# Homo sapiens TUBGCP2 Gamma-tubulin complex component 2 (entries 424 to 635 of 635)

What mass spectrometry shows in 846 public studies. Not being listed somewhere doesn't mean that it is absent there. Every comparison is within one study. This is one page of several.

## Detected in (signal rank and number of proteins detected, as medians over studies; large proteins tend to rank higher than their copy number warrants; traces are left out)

iPSC-derived cardiomyocyte differentiation culture | #2600 of 4400 (1 study)
EA.hy926 cells | #3500 of 7900 (2 studies, 3400 to 3600)
pancreatic duct-like organoids | #2800 of 5200 (2 studies, 2700 to 2900)
microglia | #3300 of 7200 (1 study)
neural progenitor cells | #3400 of 7300 (3 studies, 2300 to 3600)
BE(2)-C cells | #3400 of 7400 (1 study)
iPSC-derived macrophages | #3400 of 7200 (2 studies, 2700 to 4000)
skull bone marrow | #2600 of 4300 (1 study)
transplanted colon organoids | #2700 of 4700 (1 study)
LS174T cells | #2700 of 4700 (2 studies, 2400 to 3100)
OVCAR-3 cells | #3700 of 8700 (2 studies, 3400 to 4000)
VCaP cells | #3400 of 7100 (1 study)
HBEC3-KT cells | #2800 of 4600 (1 study)
SiHa cells (Homo sapiens with Human papillomavirus type 16) | #2500 of 3900 (1 study)
prostate cancer organoids | #3400 of 7100 (1 study)
H9 embryonic stem cells | #2700 of 4600 (1 study)
IMR-90 cells | #3500 of 7500 (1 study)
blood neutrophils | #2600 of 4100 (6 studies, 560 to 3100)
colon mucosa | #2900 of 4900 (1 study)
thoracic aorta | #3400 of 6800 (1 study)
mature monocyte-derived dendritic cells | #2500 of 3800 (1 study)
prefrontal cortex | #3800 of 8500 (1 study)
AGS cells | #3000 of 5300 (3 studies, 2900 to 3500)
A1847 cells | #2700 of 4400 (1 study)
NLF cells | #2500 of 3600 (1 study)
patient-derived glioblastoma cells | #2600 of 4100 (1 study)
adrenal gland | #3400 of 6900 (2 studies, 2500 to 4300)
monocyte-derived mature dendritic cells (Homo sapiens with Human alphaherpesvirus 1) | #2600 of 3900 (1 study)
DKFZ-BT66 cells | #3200 of 5700 (1 study)
intestinal epithelial cell monolayers | #3100 of 5500 (1 study)
LOUCY cells | #2500 of 3600 (1 study)
ChiPS4 cells | #2600 of 3900 (1 study)
MEG-01 cells | #3600 of 7300 (2 studies, 2100 to 5000)
NCI-H2030 cells | #3200 of 5600 (2 studies, 2900 to 3400)
HCC1937 cells | #2700 of 4100 (1 study)
intestinal organoid monolayers (Homo sapiens with microbial community) | #3400 of 6300 (1 study)
exocrine pancreas | #3200 of 5800 (2 studies, 3100 to 3300)
KGN cells | #2900 of 4600 (2 studies, 2500 to 3300)
hESC-derived organoids | #3600 of 7200 (1 study)
rectal cancer | #2700 of 4000 (1 study)
liver | #3600 of 6900 (2 studies, 3500 to 3700)
monocyte-derived mature dendritic cells (Homo sapiens with Human alphaherpesvirus 2) | #2700 of 3900 (1 study)
OV231 cells | #3600 of 7200 (1 study)
kidney organoids | #2800 of 4200 (1 study)
bronchoalveolar lavage fluid | #2900 of 4600 (1 study)
jejunal enteroids | #3500 of 6700 (1 study)
monocyte-derived mature dendritic cells | #2700 of 3900 (1 study)
Ewing sarcoma cells | #3700 of 7300 (1 study)
EBC-1 cells | #3700 of 7100 (1 study)
anterior lens capsule | #3200 of 5500 (1 study)
right atrium | #3100 of 5200 (1 study)
cholangiocytes | #3800 of 7500 (1 study)
SU.86.86 cells | #3900 of 7900 (1 study)
MD55A3 cells | #3900 of 7700 (1 study)
iPSC-derived cardiomyocytes | #3500 of 6400 (4 studies, 2800 to 4000)
Capan-2 cells | #3100 of 4900 (1 study)
valve interstitial cells | #3900 of 7600 (1 study)
aortic smooth muscle cells | #3200 of 5300 (1 study)
WM239A cells | #3800 of 7200 (1 study)
HPAF-II cells | #3200 of 4900 (1 study)
DKFZ-BT40 cells | #3400 of 5600 (1 study)
pelvis | #3300 of 5400 (1 study)
breast | #3700 of 6600 (2 studies, 3300 to 4100)
Calu-3 cells | #3900 of 7400 (2 studies, 3400 to 4400)
liver metastasis | #3800 of 7000 (1 study)
coronary artery endothelial cells | #3200 of 4800 (1 study)
brain | #3400 of 5700 (2 studies, 3300 to 3600)
cultured adipocytes | #3500 of 6000 (1 study)
iPSC-derived astrocytes | #3800 of 6800 (4 studies, 3100 to 4400)
SK-MEL-2 cells | #3700 of 6600 (1 study)
carotid atherosclerotic plaque | #3100 of 4400 (1 study)
kidney cortex | #3600 of 6200 (1 study)
VL-17A cells | #3600 of 6100 (1 study)
low-grade serous ovarian carcinoma cell lines | #3400 of 5500 (1 study)
iPSC-derived dopaminergic neurons | #4300 of 8800 (1 study)
luminal progenitor cells | #3600 of 5800 (1 study)
A549-ACE2 cells (Homo sapiens with Severe acute respiratory syndrome-related coronavirus) | #3600 of 5700 (1 study)
kidney tubules | #3300 of 5000 (1 study)
substantia nigra | #3400 of 5200 (1 study)
PEO1 cells | #3800 of 6300 (1 study)
mammary xenograft tumor (Homo sapiens with Mus musculus) | #4300 of 8100 (1 study)
CD4+CCR6+ T cells | #3400 of 5000 (1 study)
CaOV3 cells | #3500 of 5000 (1 study)
skin organoid epidermis | #4100 of 7100 (1 study)
LGG275 astrocytoma cells | #3600 of 5300 (1 study)
left ventricle | #4000 of 6700 (2 studies)
HCCLM3 cells | #3700 of 5800 (1 study)
double-positive cells | #3700 of 5800 (1 study)
iPSC-derived midbrain dopaminergic neurons | #4100 of 6800 (2 studies, 3900 to 4300)
myocardium | #3900 of 6000 (1 study)
neurons | #3900 of 5800 (1 study)
pluripotent stem cells | #3900 of 5600 (1 study)
colon cancer cells | #4100 of 6100 (1 study)
fibroblasts (Homo sapiens with Human betaherpesvirus 5) | #4400 of 6900 (1 study)
pancreatic neuroendocrine neoplasm | #4500 of 7000 (1 study)

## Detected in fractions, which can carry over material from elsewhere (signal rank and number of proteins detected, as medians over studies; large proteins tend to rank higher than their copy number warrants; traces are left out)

KE-37 cells, centrosomes | #78 of 3000 (1 study)
MIA PaCa-2 cells, soluble fraction | #230 of 2000 (1 study)
HEK293 cells, polysome fractions 9-10 | #490 of 2900 (1 study)
fibroblasts, organelles (Homo sapiens with Murine respirovirus) | #750 of 6700 (1 study)
fibroblasts, organelles | #810 of 6700 (1 study)
HEK293T cells, microsomes | #1400 of 6400 (1 study)
iPSC-derived cardiac fibroblast matrix, decellularized extracellular matrix | #1500 of 5700 (1 study)
LAPC-4 cells, extracellular vesicles | #1600 of 5600 (1 study)

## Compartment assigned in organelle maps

cytosol | NCI-H1568 cells, NCI-H1975 cells, NCI-H2009 cells, NCI-H727 cells

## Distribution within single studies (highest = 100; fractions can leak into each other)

liver sinusoidal endothelial cells 100, Kupffer cells 92, hepatic stellate cells 42, hepatocytes 18
KOPN-8 cells cell surface 100, BEL-1 cells cell surface 90, TOM-1 cells cell surface 56, REH cells cell surface 47, down to SUP-B15 cells cell surface 26
Kasumi-1 cells 100, THP-1 cells 93, OCI-AML2 cells 87, OCI-AML3 cells 85, down to SD-1 cells 47
A375 cells 100, SK-MEL-1 cells 67, SH-4 cells 67, RPMI-7951 cells 49, down to SK-MEL-3 cells 45
TT cells 100, COR-L24 cells 91, KYSE-270 cells 65, SU.86.86 cells 27
SK-BR-3 cells membranes 100, PNT2 cells membranes 82, Caco-2 cells membranes 20
SNU-387 cells 100, HuH-1 cells 71, PH5CH hepatocytes 67, SNU-182 cells 64, down to HepG2 cells 48
NCI-H1975 cells 100, NCI-H2030 cells 95, SK-MEL-147 cells 90, LPS141 cells 85, down to K562 cells 45
Panc 10.05 cells 100, MIA PaCa-2 cells 50, AsPC-1 cells 50, SW1990 cells 43, down to HPAC cells 33
SNU-387 cells 100, PH5CM-LTb1 cells 91, PH5CH-LTm cells 84, HuH-1 cells 72, down to HepG2 cells 49
fractions of MDA-MB-231 cells: small extracellular vesicles 100, blebbisomes 53, motile vesicles 29, large extracellular vesicles 27

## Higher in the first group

SARS-CoV-2 infection (24 h) vs mock [human Calu-3 cells]: 1.3× (n=3)
Httex1 72Q-GFP vs GFP alone [urea-soluble insoluble fraction of human HEK293 cells transfected with huntingtin exon 1 constructs]: 2.5× (n=3)
MLN4924 vs DMSO in complete medium [human HEK293T cells]: 1.5× (n=4)
MG132 vs DMSO in cysteine-free medium [human HEK293T cells]: 1.8× (n=4)
MLN4924 vs DMSO in cysteine-free medium [human HEK293T cells]: 1.9× (n=4)
day 6 vs day 0 of neuronal differentiation [H9 human embryonic stem cells differentiating into induced neurons by NGN2 induction]: 1.3× (n=2)
day 8 vs day 0 of neuronal differentiation [H9 human embryonic stem cells differentiating into induced neurons by NGN2 induction]: 1.5× (n=2)
day 10 vs day 0 of neuronal differentiation [H9 human embryonic stem cells differentiating into induced neurons by NGN2 induction]: 1.3× (n=2)
day 12 vs day 0 of neuronal differentiation [H9 human embryonic stem cells differentiating into induced neurons by NGN2 induction]: 1.4× (n=2)
JC polyomavirus infection (day 21) vs mock infection [small extracellular vesicles from the supernatant of human iPSC-derived astrocytes]: 2.5× (n=4)
JC polyomavirus infection (day 28) vs mock infection [small extracellular vesicles from the supernatant of human iPSC-derived astrocytes]: 2.6× (n=4)
10-fold excess cysteine vs complete medium (24 h) [human K562 cells]: 2× (n=4)
hepatocellular carcinoma tumor vs adjacent non-tumor tissue [liver tissue from patients with hepatocellular carcinoma]: 2.1× (n=124)
CL1-5 cell line vs CL1-0 cell line [membrane proteins from human lung adenocarcinoma cell lines]: quantified only in CL1-5 (n=3)
3T3-L1A-derived extracellular vesicles (2 µg/ml, 48 h) vs untreated [human MCF-7 breast cancer cells]: 2.1× (n=9)

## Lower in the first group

6 Gy irradiation (48 h) vs untreated, in PBRM1 knockout cells [human 1BR3-hTERT immortalized fibroblasts]: 1.3× (n=2)
HIV-1 and SARS-CoV-2 co-infection vs mock [primary human brain astrocytes cultured from healthy cortical tissue]: 1.4× (n=3)
cortical organoids (IDMA medium) vs undifferentiated iPSCs [10-week cortical organoids differentiated from human induced pluripotent stem cells vs human induced pluripotent stem cells (UCLiOO017-A-1 line)]: 2.1× (n=3)
cortical organoids (BrainPhys medium) vs undifferentiated iPSCs [10-week cortical organoids differentiated from human induced pluripotent stem cells vs human induced pluripotent stem cells (UCLiOO017-A-1 line)]: 3.5× (n=3)
conversion into adipocyte-like cells vs non-converted fibroblasts [normal human dermal fibroblasts cultured in vitro]: 3.9× (n=6)
5 µM FRB56 vs untreated [patient-derived GNS166 glioma stem cells cultured as adherent neural stem cell cultures]: 1.5× (n=4)
narciclasine (24 h) vs DMSO [human HMC3 microglial cells]: 1.8× (n=3)
miR-940 overexpression vs control pre-miR transfection [human HT-1080 fibrosarcoma cells]: 1.6× (n=4)
25 µM mitragynine (24 h) vs DMSO vehicle [human HT-29 colorectal adenocarcinoma cells]: quantified only in vehicle control (n=5)
50 µM mitragynine (24 h) vs DMSO vehicle [human HT-29 colorectal adenocarcinoma cells]: 1.7× (n=5)
ionizing radiation-induced senescence vs proliferating cells [human hTERT RPE-1 retinal pigment epithelial cells]: 1.9× (n=4)
DMAG-17 (3 days) vs untreated [proliferative early-passage human IMR90 lung fibroblasts]: 1.5× (n=3)
Ngn2-induced neurons (18 days) vs hiPSCs [human hiPSC-derived Ngn2-induced neurons vs human hiPSCs]: 1.6× (n=2)
pro-fibrotic conditions (no bFGF, higher seeding density) vs control (bFGF) [decellularized extracellular matrix deposited by iPSC-derived cardiac fibroblasts]: 2× (n=3)
day 60 vs day 5 of maturation, cTnC D65A mutant [human iPSC-derived cardiomyocytes]: 2.3× (n=3)
day 21 of neuronal differentiation vs undifferentiated iPSCs [human KOLF2.1J iPSCs differentiated into neurons in culture]: 1.7× (n=5)
day 28 of neuronal differentiation vs undifferentiated iPSCs [human KOLF2.1J iPSCs differentiated into neurons in culture]: 2× (n=5)
day 7 of differentiation vs day 0 iPSCs [human Ff-I01 iPSCs differentiated into hepatocyte-like cells in 2D culture]: 1.5× (n=3)
day 9 of differentiation vs day 0 iPSCs [human Ff-I01 iPSCs differentiated into hepatocyte-like cells in 2D culture]: 1.4× (n=3)
day 11 of differentiation vs day 0 iPSCs [human Ff-I01 iPSCs differentiated into hepatocyte-like cells in 2D culture]: 1.3× (n=3)
day 13 of differentiation vs day 0 iPSCs [human Ff-I01 iPSCs differentiated into hepatocyte-like cells in 2D culture]: 1.6× (n=3); this study has 2 more such comparisons
basal-out suspension culture vs Matrigel culture, both in differentiation medium for 6 days [human jejunal enteroids derived from adult stem cells]: 1.7× (n=4)
apical-out suspension culture vs Matrigel culture, both in differentiation medium for 6 days [human jejunal enteroids derived from adult stem cells]: 2.1× (n=4)
differentiation day 4 (96 h) vs proliferating myoblasts (day -1) [immortalized human KM155C25 skeletal muscle satellite cells]: 1.3× (n=3)
hepatocellular carcinoma vs intrahepatic cholangiocarcinoma on normal liver [fresh-frozen tumour tissue from patients with liver or bile duct cancers]: 5.6× (n=6)
M1 macrophages vs monocytes [monocyte-derived myeloid cells from healthy human blood donors vs monocytes from healthy human blood donors]: 2.9× (n=3)
M2 macrophages vs monocytes [monocyte-derived myeloid cells from healthy human blood donors vs monocytes from healthy human blood donors]: 2.6× (n=3)
FGF2 (24 h) vs control [human MCF-7 breast cancer cells]: 1.6× (n=3)
vvDD-IL2 vaccinia virus infection vs mock [human PANC-1 pancreatic carcinoma cells]: 1.4× (n=4)
500 nM brequinar (7 days) vs DMSO [human PaTu-8902 pancreatic cancer cells]: 1.5× (n=3)
5 uM brequinar (7 days) vs DMSO [human PaTu-8902 pancreatic cancer cells]: 1.5× (n=3)
day 18 vs day 0 of neuronal induction, 2D culture [human ReNcell neural stem cells differentiated into neurons]: 1.4× (n=2)
differentiated vs undifferentiated, wild type [human SH-SY5Y neuroblastoma cells]: 1.8× (n=3)
FB23-2 (8 µM, 24 h) vs DMSO [patient-derived SU-DIPGXIII diffuse midline glioma cells]: quantified only in DMSO control (n=3)
reconditioning with whole blood vs decellularized [tissue-engineered human veins]: 1.4× (n=15)
TA shRNA knockdown vs no knockdown, both with doxycycline for 9 days [human WaGa Merkel cell carcinoma cells]: 1.5× (n=3)

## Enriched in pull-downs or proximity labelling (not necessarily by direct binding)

3xFLAG-AMBRA1 pull-down vs 3xFLAG alone [anti-FLAG pull-downs from human BT-12 atypical teratoid rhabdoid tumor cells]: 2× (n=5)
3xFLAG-AMBRA1 pull-down vs 3xFLAG alone, both with pevonedistat [anti-FLAG pull-downs from human CHLA-266 atypical teratoid rhabdoid tumor cells]: 2× (n=5)
wild-type (0 h) CK1α pull-down vs CK1α knockout [anti-CK1α immunoprecipitates from human cultured cells]: 3.1× (n=4)
wild-type (2 h) CK1α pull-down vs CK1α knockout [anti-CK1α immunoprecipitates from human cultured cells]: 3.4× (n=4)
IQGAP3 promoter region 1 DNA pull-down vs control pull-down [biotinylated DNA pull-downs from nuclear extracts of human glioblastoma stem cells]: quantified only in promoter region 1 (n=2)
IQGAP3 promoter region 2 DNA pull-down vs control pull-down [biotinylated DNA pull-downs from nuclear extracts of human glioblastoma stem cells]: quantified only in promoter region 2 (n=2)
FLAG-MAPK1 pull-down vs empty vector pull-down [anti-FLAG pull-downs from human HCT116 colon cancer cells]: 13× (n=6)
anti-HUWE1 pull-down vs IgG control, in parental cells [immunoprecipitates from human HCT116 cells]: 4.3× (n=3)
anti-HUWE1 pull-down vs IgG control, in HUWE1-WT cells [immunoprecipitates from human HCT116 cells]: 4.2× (n=3)
HUWE1 pull-down vs IgG control, parental cells [immunoprecipitates from parental human HCT116 cells]: quantified only in Parental HUWE1 IP (n=3)
HUWE1 pull-down vs IgG control, HUWE1-WT cells [immunoprecipitates from human HCT116 cells with the wild-type HUWE1 cysteine re-introduced at the endogenous locus]: quantified only in WT HUWE1 IP (n=3)
wild-type Sec61b pull-down vs control pull-down [Sec61b pull-downs from human HEK293 cells]: 11× (n=2)
wild-type Sec61b pull-down with ER stress-inducing drug vs control pull-down [Sec61b pull-downs from human HEK293 cells]: 11× (n=2)
PLPBP co-immunoprecipitation vs control IgG [co-immunoprecipitations from human HEK293 cells]: quantified only in PLPBP IP (n=4)
GFP-METTL9 pull-down vs GFP alone [GFP-Trap pull-downs from human HEK-293 T-REx Flp-In cells]: 6.5× (n=3)
biotinylated papaverine pull-down vs biotinylated linker control pull-down [streptavidin bead pull-downs from human HEK293 cell lysate]: 3.8× (n=3, technical repeats)
wild-type GCase pull-down vs empty vector control [anti-FLAG pull-downs from human Flp-In T-REx HEK293 cells inducibly expressing V5-FLAG-tagged GCase or empty vector]: 3.5× (n=2)
APEX2-ULK1 vs APEX2 alone, both with non-targeting siRNA [APEX2 proximity-labelling streptavidin pull-downs from human HEK293 Flp-In T-REx cells]: 3.8× (n=3)
FAM134B BiCAP pull-down vs control vector pull-down [anti-GFP BiCAP pull-downs from human HEK293T cells co-expressing V1 and V2 constructs]: 2.3× (n=3)
FAM134B BiCAP pull-down vs control vector pull-down, both with Torin 1 [anti-GFP BiCAP pull-downs from human HEK293T cells co-expressing V1 and V2 constructs]: 2.5× (n=3)
TurboID::SQSTM1 pull-down vs TurboID alone [streptavidin pull-downs of biotinylated proteins from human HEK-293T cells transduced with lentiviral constructs]: 10× (n=4)
TOMM22-FLAG pull-down vs empty vector pull-down [anti-FLAG pull-downs from mitochondria of human HEK293T cells]: 3.3× (n=4)
NUDT5-3xFlag pull-down vs untagged control pull-down [anti-FLAG pull-downs from human HEK293T cells]: 2.2× (n=3, technical repeats)
FLAG-MAPK1 pull-down vs empty vector pull-down [anti-FLAG pull-downs from human HKE3 colon cancer cells]: 5.5× (n=6)
ATG7(2) pull-down vs empty vector pull-down [anti-FLAG pull-downs from human Huh7 cells]: quantified only in ATG7(2) bait (n=3)
CP110 pull-down vs no-antibody control [centrosome-bait immunoprecipitates from iPSC-derived human neurons (day 40)]: quantified only in CP110 (n=4)
HSP27 immunoprecipitation vs beads-only control [anti-HSP27 immunoprecipitations from human LNCaP prostate cancer cells]: 2.2× (n=3)
Flag-UBL3 pull-down vs Flag empty vector [anti-FLAG pull-downs from human MDA-MB-231 cells]: 6.1× (n=3)
Flag-UBL3 pull-down vs Flag-UBL3 C113/114A mutant pull-down [anti-FLAG pull-downs from human MDA-MB-231 cells]: 15× (n=3)
NDP52 IP vs control IP, both irradiated [human Group 3 medulloblastoma cells]: 2.9× (n=3)
endocytosed biotinylated capture vs control capture, hypoxia [streptavidin pull-downs from patient-derived glioblastoma culture U3017MG]: quantified only in Endocytosed hypoxia (n=3)
HSP27 immunoprecipitation vs beads-only control [anti-HSP27 immunoprecipitations from human PC-3 prostate cancer cells]: 5.5× (n=3)
APEX2-ULK1 wild type vs APEX2 alone, both tethered to mitochondria [APEX2 proximity-labelling streptavidin pull-downs from human U2OS Flp-In T-REx cells expressing mitochondria-anchored FRB-FIS1]: 3.6× (n=3)
surface-biotinylated capture vs control capture, normoxia [streptavidin pull-downs from human U87MG glioma cells]: 5.7× (n=3)
endocytosed biotinylated capture vs control capture, normoxia [streptavidin pull-downs from human U87MG glioma cells]: 3.1× (n=3)

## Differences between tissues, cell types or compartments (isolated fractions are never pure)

isolated cerebral vessels vs bulk cortical tissue [cortical brain tissue of healthy adult humans]: 3.9× higher (n=4)
nucleus vs cytoplasm in mock-infected cells [Homo sapiens cultured cells]: 5.3× lower (n=4)
exomeres vs extracellular vesicle pellet, 2D culture [conditioned medium of human DiFi colorectal cancer cells]: quantified only in EV pellet 2D (n=3)
supermeres vs extracellular vesicle pellet, 2D culture [conditioned medium of human DiFi colorectal cancer cells]: quantified only in EV pellet 2D (n=3)
nuclear fraction vs cytoplasmic fraction [Homo sapiens HEK293F cells]: 1.7× lower (n=4)
hepatic stellate cells vs hepatocytes [Homo sapiens]: 2.5× higher (n=3)
HT-29 cells vs iPSCs [Homo sapiens]: 1.3× higher (n=3)
KURAMOCHI vs OVSAHO cells [Homo sapiens]: 1.8× lower (n=6)
liver sinusoidal endothelial cells vs hepatocytes [Homo sapiens]: 5.7× higher (n=3)
MoVes vs small EVs [extracellular vesicles from human MDA-MB-231 breast cancer cells]: 3.3× lower (n=3)
RKO cells vs iPSCs [Homo sapiens]: 1.4× higher (n=3)